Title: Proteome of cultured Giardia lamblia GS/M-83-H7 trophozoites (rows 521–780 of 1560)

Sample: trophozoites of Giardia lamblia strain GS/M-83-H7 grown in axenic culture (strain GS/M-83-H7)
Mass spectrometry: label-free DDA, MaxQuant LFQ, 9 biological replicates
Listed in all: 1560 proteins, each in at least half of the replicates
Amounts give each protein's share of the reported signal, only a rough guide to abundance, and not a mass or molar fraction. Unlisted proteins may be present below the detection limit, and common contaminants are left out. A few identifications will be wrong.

gene_or_accession,name,share (ppm),seen_in
GL50803_17568,,220,9/9
GSB_112112,Chromosome segregation protein SMC,220,9/9
GL50803_8394,,220,9/9
GL50803_9719,,220,9/9
GSB_151203,"Transporter, MFS family protein",220,9/9
GL50803_14346,,220,9/9
GSB_15048,RNA helicase,220,9/9
GL50803_8445,,220,9/9
GL50803_7962,,220,9/9
GL50803_15218,,220,9/9
GSB_150040,non-specific serine/threonine protein kinase,220,9/9
GL50803_15398,,220,9/9
GL50803_17097,,220,9/9
GSB_95192,Ankyrin repeat protein,220,9/9
GL50803_15983,,210,9/9
GSB_93938,,210,9/9
GSB_11495,Rab GDP dissociation inhibitor,210,9/9
GSB_15252,Ubiquitin-conjugating enzyme E2,210,9/9
GSB_5613,Trimethylguanosine synthase,210,6/9
GSB_150520,4-alpha-glucanotransferase,210,9/9
GSB_5258,Uncharacterized protein,210,9/9
GSB_7244,Uncharacterized protein,210,9/9
GSB_16804,Dynein heavy chain,210,9/9
GSB_22291,EamA domain-containing protein,210,9/9
GSB_3822,Dipeptidyl peptidase 3,210,9/9
GSB_152607,Uncharacterized protein,210,9/9
GL50803_11186,,210,9/9
GL50803_96670,,210,9/9
GL50803_86681,,200,9/9
GSB_14921,Uncharacterized protein,200,9/9
GSB_17468,Uncharacterized protein,200,9/9
GSB_14568,Serine/threonine-protein phosphatase,200,9/9
GSB_10698,Phosphorylase B kinase gamma catalytic chain,200,9/9
GSB_154903,Variant-specific surface protein,200,9/9
GSB_113284,Ankyrin repeat protein,200,9/9
GL50803_24842,,200,9/9
GL50803_91919,,200,9/9
GSB_2107,Uncharacterized protein,200,9/9
GSB_7569,"Small GTPase, Sar1 family",200,9/9
GSB_2483,non-specific serine/threonine protein kinase,200,9/9
GSB_10808,Uncharacterized protein,200,9/9
GSB_101906,Putative AAA family protein,200,9/9
GSB_112076,non-specific serine/threonine protein kinase,200,9/9
GSB_17231,Serine/threonine-protein kinase NEK,200,9/9
GSB_17625,Serine/threonine protein kinase,200,9/9
GL50803_16363,,200,9/9
GSB_32658,Calcium-transporting ATPase,200,9/9
GL50803_17332,,200,9/9
GSB_2452,Ornithine cyclodeaminase,190,9/9
GSB_150187,Putative SUN domain protein,190,9/9
GL50803_6563,,190,9/9
GSB_13921,non-specific serine/threonine protein kinase,190,9/9
GSB_11554,non-specific serine/threonine protein kinase,190,9/9
GSB_6135,SSU ribosomal protein S17E,190,8/9
GSB_150110,"Metalloprotease, insulinase family protein",190,9/9
GSB_112846,Kinesin motor domain protein,190,9/9
GSB_11740,"Serine/threonine phosphatase, family 2C",190,9/9
GSB_137695,Serine/threonine protein kinase,190,9/9
GSB_15099,Proteasome subunit alpha type,180,9/9
GL50803_13467,,180,9/9
GL50803_2980,,180,9/9
GSB_153723,Putative PQ loop repeat membrane bound protein,180,9/9
GSB_150371,Ankyrin repeat protein,180,9/9
GSB_24842,Ankyrin repeat protein,180,9/9
GSB_96670,"Sodium or proton/potassium antiporter, ATPase alpha subunit",180,9/9
GL50803_15215,,180,9/9
GSB_153566,Putative Rho GTPase-activating protein,180,9/9
GL50803_14660,,180,9/9
GL50803_8621,,170,9/9
GSB_152878,Variant-specific surface protein,170,9/9
GL50803_24321,,170,9/9
GSB_153048,Dynein heavy chain,170,9/9
GSB_5659,methionine adenosyltransferase,170,9/9
GL50803_16353,,170,9/9
GSB_8855,Uncharacterized protein,170,9/9
GL50803_5643,,170,9/9
GL50803_24880,,170,9/9
GSB_93548,Phospholipase B-like,170,9/9
GL50803_7268,,170,9/9
GL50803_16412,,170,9/9
GL50803_10577,,170,9/9
GSB_154979,Variant-specific surface protein,170,9/9
GSB_152759,Uncharacterized protein,160,9/9
GSB_16720,Radial spokehead-like protein,160,9/9
GSB_14404,Protein phosphatase 2C,160,9/9
GSB_13500,CCT-theta,160,9/9
GL50803_17558,,160,9/9
GL50803_13766,,160,9/9
GL50803_11434,,160,9/9
GSB_153019,Alanine aminotransferase,160,9/9
GL50803_17460,,160,9/9
GSB_104031,Glycogen,160,9/9
GL50803_16667,,160,9/9
GSB_16353,Uncharacterized protein,160,9/9
GSB_151738,Serine/threonine protein kinase,160,9/9
GSB_153833,Uncharacterized protein,160,9/9
GL50803_104173,,160,9/9
GL50803_16636,,160,9/9
GL50803_14742,,160,9/9
GL50803_14311,,160,9/9
GL50803_14434,,160,9/9
GSB_87058,V-type proton ATPase subunit C,150,9/9
GL50803_4463,,150,9/9
GSB_154080,Uncharacterized protein,150,9/9
GL50803_16720,,150,9/9
GSB_15054,Putative WD-repeat family protein,150,9/9
GL50803_22677,,150,9/9
GL50803_5359,,150,9/9
GSB_4156,Diadenosine tetraphosphate hydrolase,150,9/9
GL50803_100955,,150,9/9
GL50803_15446,,150,9/9
GL50803_8245,,150,9/9
GSB_92498,non-specific serine/threonine protein kinase,150,9/9
GSB_102023,Ankyrin repeat protein,150,9/9
GSB_7268,Ankyrin repeat protein,150,9/9
GSB_4149,Hom-end-associated Hint domain-containing protein,150,9/9
GSB_15218,Cilia- and flagella-associated protein 52,150,9/9
GL50803_3538,,150,9/9
GL50803_14628,,150,9/9
GSB_9148,H-SHIPPO 1,150,9/9
GL50803_17432,,150,9/9
GL50803_14961,,150,9/9
GL50803_15591,,150,9/9
GSB_8587,non-specific serine/threonine protein kinase,150,9/9
GSB_16766,Lysine--tRNA ligase,150,9/9
GSB_9780,Uncharacterized protein,150,9/9
GSB_114462,ODAD1 central coiled coil region domain-containing protein,150,9/9
GSB_14874,Spindle assembly abnormal protein 6 N-terminal domain-containing protein,140,9/9
GSB_10196,Uncharacterized protein,140,9/9
GL50803_9704,,140,9/9
GL50803_113892,,140,9/9
GL50803_6920,,140,9/9
GSB_11720,Ankyrin repeat protein,140,9/9
GSB_9117,cAMP-dependent protein kinase regulatory chain,140,9/9
GL50803_6724,,140,9/9
GL50803_14019,,140,8/9
GSB_17460,Elongation factor 1-alpha family protein,140,9/9
GL50803_28234,,140,9/9
GL50803_17143,,140,9/9
GL50803_3331,,140,6/9
GSB_153640,Argonaute family protein,140,9/9
GSB_15983,proline--tRNA ligase,140,9/9
GSB_2980,Proteasome alpha subunit,140,9/9
GSB_13372,Cilia- and flagella-associated protein 45,140,9/9
GSB_96460,Alanine--tRNA ligase,140,9/9
GSB_154129,Ankyrin repeat protein,140,9/9
GSB_151370,Vacuolar protein sorting-associated protein 29,140,9/9
GL50803_113622,,140,9/9
GSB_9508,Zn-dependent peptidase,140,9/9
GL50803_114777,,140,9/9
GSB_112885,adenine phosphoribosyltransferase,140,9/9
GSB_18470,V-type proton ATPase subunit a,130,9/9
GSB_152171,Ankyrin repeat protein,130,9/9
GL50803_11486,,130,9/9
GSB_8037,cyclin-dependent kinase,130,9/9
GSB_154249,Uncharacterized protein,130,9/9
GSB_14606,,130,9/9
GSB_11486,Proteasome endopeptidase complex,130,9/9
GSB_5346,non-specific serine/threonine protein kinase,130,9/9
kin-13,Kinesin-like protein KIN-13,130,9/9
GSB_7207,EF-hand domain-containing protein,130,9/9
GSB_4606,Methionyl-tRNA synthetase,130,9/9
GL50803_13603,,130,9/9
GL50803_92132,,130,9/9
GSB_12063,Variant-specific surface protein,130,9/9
GL50803_16549,,130,9/9
GSB_14745,Ankyrin repeat protein,130,9/9
GSB_3582,Uncharacterized protein,130,9/9
GSB_16443,Protein phosphatase PP2A regulatory subunit B,130,9/9
GSB_13603,ATP synthase subunit E family protein,130,9/9
GL50803_8329,,130,9/9
GSB_8621,leucine--tRNA ligase,130,9/9
GSB_22850,Mitogen-activated protein kinase,130,9/9
GSB_13467,Uncharacterized protein,130,9/9
GSB_7588,Putative phosphoprotein phosphatase family protein,130,9/9
GSB_9196,Serine/threonine protein kinase,120,9/9
GSB_15446,Uncharacterized protein,120,9/9
GL50803_10370,,120,9/9
GSB_7662,RNase L inhibitor,120,9/9
GSB_15214,Serine/threonine-protein phosphatase,120,9/9
GSB_16969,"Small GTPase, Ran-binding domain protein",120,9/9
GSB_6564,DNA sliding clamp PCNA,120,9/9
GSB_16891,U2A'/phosphoprotein 32 family A C-terminal domain-containing protein,120,9/9
GSB_150235,PX domain-containing protein,120,9/9
GSB_29796,Uncharacterized protein,120,9/9
GSB_153208,Variant-specific surface protein,120,9/9
GSB_15097,Annexin family protein,120,9/9
GSB_115052,ABC-type metal ion transporter,120,9/9
GSB_151416,Uncharacterized protein,120,9/9
GSB_8444,"Transporter, MFS superfamily protein",120,9/9
GL50803_10196,,120,9/9
GSB_14895,Chromosome segregation protein SMC,120,9/9
GSB_10858,MYG1 protein,120,9/9
GSB_9349,Putative cytosolic protein,120,9/9
GL50803_9808,,120,9/9
GSB_152495,"Molecular chaperone, DnaJ family protein",120,9/9
GSB_15455,Parkin co-regulated protein,120,9/9
GSB_7593,Uncharacterized protein,120,9/9
GSB_86681,glutamate--tRNA ligase,120,9/9
GSB_100864,Vacuolar protein sorting/targeting protein VPS26,120,9/9
GSB_5359,Nucleolar protein NOP5,120,9/9
GSB_17097,Ankyrin repeat protein,120,9/9
GSB_151332,Putative GLUG motif protein,120,9/9
GSB_35428,valine--tRNA ligase,120,9/9
GL50803_10538,,120,9/9
GSB_152327,Uncharacterized protein,120,9/9
GL50803_5346,,110,9/9
GL50803_11311,,110,9/9
GSB_33660,Ankyrin repeat protein,110,9/9
GSB_8560,Uncharacterized protein,110,9/9
GSB_5867,cysteine--tRNA ligase,110,9/9
GL50803_2198,,110,9/9
GL50803_16443,,110,9/9
GSB_10870,aspartate--tRNA ligase,110,9/9
GL50803_13273,,110,9/9
GSB_6633,Trans-isoprenyl diphosphate synthase,110,9/9
GSB_14961,Vacuolar ATP synthase subunit H,110,9/9
GSB_8405,Uncharacterized protein,110,9/9
GSB_6724,Nuclear transport factor 2,110,9/9
GL50803_7007,,110,9/9
GL50803_23004,,110,9/9
GSB_153029,SecE family protein,110,9/9
GL50803_33218,,110,9/9
GL50803_6283,,110,9/9
GL50803_12223,,110,9/9
GSB_14434,Ankyrin repeat protein,110,9/9
GSB_23017,FHA domain family protein,110,9/9
GL50803_4079,,110,9/9
GL50803_9421,,110,9/9
GL50803_17224,,110,9/9
GSB_150852,Ankyrin repeat protein,110,9/9
GSB_151747,Chromosome segregation protein SMC,110,7/9
GSB_11186,RNA-binding protein (RRM domain),110,9/9
GL50803_10919,,110,9/9
GL50803_2970,,100,9/9
GSB_101339,peptidylprolyl isomerase,100,9/9
GL50803_2452,,100,9/9
GSB_151004,High cysteine membrane protein Group 1,100,9/9
GSB_13943,Protein Translation Initiation Factor 2 subunit alpha (IF-2a),100,9/9
GSB_6744,,100,9/9
GL50803_4349,,100,9/9
GSB_17432,Heat shock protein 70,100,9/9
GL50803_4383,,100,9/9
GSB_3978,Ubiquitin-conjugating enzyme E2,100,9/9
GSB_16200,"Putative GTPase,TGS domain protein",100,9/9
GSB_13766,Ankyrin repeat protein,100,9/9
GSB_2198,Serine/threonine-protein phosphatase,100,9/9
GSB_10423,"Hsp90 ATPase activator, N-terminal",100,9/9
GSB_16996,Enkurin domain-containing protein,100,9/9
GSB_5643,Serine/threonine protein kinase,100,9/9
GSB_11884,Ubiquitin-related modifier 1 homolog,100,9/9
GSB_150578,non-specific serine/threonine protein kinase,100,9/9
GSB_5744,Sec61 alpha subunit,100,9/9
GSB_29327,Putative Snf7 family protein,100,9/9
GSB_34093,LSU ribosomal L38E protein family protein,100,9/9
GL50803_91220,,99,9/9
GL50803_114626,,99,9/9
GSB_104150,Serine/threonine-protein kinase PLK,98,9/9
GSB_150242,Putative Kelch domain protein,98,9/9
GL50803_11118,,98,9/9